Arabidopsis thaliana CLPR3, ATP-dependent Clp protease proteolytic subunit-related protein 3, chloroplastic [Q8L770]

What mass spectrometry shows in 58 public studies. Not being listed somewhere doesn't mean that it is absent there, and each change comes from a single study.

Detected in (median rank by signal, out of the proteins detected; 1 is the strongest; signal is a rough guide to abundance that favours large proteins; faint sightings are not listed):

rosette | rank 400 of 3100 (4 studies, 370 to 450)
whole plant | rank 730 of 4500 (4 studies, 600 to 950)
seedling | rank 750 of 3900 (20 studies, middle half 500 to 1000)
shoot | rank 780 of 4100 (6 studies, 280 to 2100)
leaf trichomes | rank 420 of 940 (1 study)
leaf | rank 720 of 2600 (14 studies, middle half 470 to 790)
leaf epidermis | rank 920 of 3700 (1 study)
seed | rank 1400 of 7800 (1 study)
leaf epidermis (Arabidopsis thaliana with Fusarium graminearum) | rank 1200 of 3600 (1 study)
seedling (Arabidopsis thaliana with Actinacidiphila cocklensis) | rank 1100 of 2400 (1 study)
seedling (Arabidopsis thaliana with Actinacidiphila bryophytorum) | rank 1100 of 2400 (1 study)
root | rank 2100 of 5700 (6 studies, 1400 to 3400)
cell suspension culture | rank 2000 of 4800 (1 study)
cultured cells | rank 2100 of 5100 (2 studies, 1700 to 2500)
dry seed | rank 1600 of 2800 (1 study)

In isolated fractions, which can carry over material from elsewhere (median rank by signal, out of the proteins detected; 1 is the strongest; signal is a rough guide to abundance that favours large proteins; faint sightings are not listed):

seed, polysomes | rank 400 of 5300 (1 study)
seed, monosomes | rank 1300 of 6300 (1 study)

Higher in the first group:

whole seedlings of Arabidopsis thaliana Col-0 grown 3 days in the dark | 24 h white light vs 0 h (etiolated) | 2.3x (n=3)
whole seedlings of Arabidopsis thaliana Col-0 grown 3 days in the dark | 48 h white light vs 0 h (etiolated) | 3.4x (n=3)
whole seedlings of Arabidopsis thaliana Col-0 grown 3 days in the dark | 72 h white light vs 0 h (etiolated) | 4x (n=3)
whole seedlings of Arabidopsis thaliana Col-0 grown 3 days in the dark | 96 h white light vs 0 h (etiolated) | 3.6x (n=3)
Arabidopsis thaliana cell suspension cultures | light-grown vs dark-grown | 1.6x (n=4)

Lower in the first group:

leaves of 28-day-old Arabidopsis thaliana plants | pNHP2 line vs wild type | 1.5x (n=3)
seeds of Arabidopsis thaliana accession Cvi-0 vs seeds of Arabidopsis thaliana accession Col-0 | Cvi-0 vs Col-0, imbibed seeds, monosomal fraction | 2.1x (n=3)
seedlings of Arabidopsis thaliana Col-0 | 150 mM NaCl for 2 days vs untreated, in Col-0 | 1.7x (n=3)
6-day-old Arabidopsis thaliana Col-0 seedlings | lincomycin vs untreated, in Col-0 | 4.2x (n=3)

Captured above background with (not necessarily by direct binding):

anti-GFP pull-downs from Arabidopsis thaliana seedlings | GFP-FREE1 pull-down vs GFP alone | quantified only in GFP-FREE1 (n=3)
anti-GFP pull-downs from three-week-old Arabidopsis thaliana plants | SWP73B-YFP pull-down vs YFP-only control | 3.9x (n=6)
anti-GFP pull-downs from three-week-old Arabidopsis thaliana plants | SWP73A-YFP pull-down vs YFP-only control | 3.8x (n=6)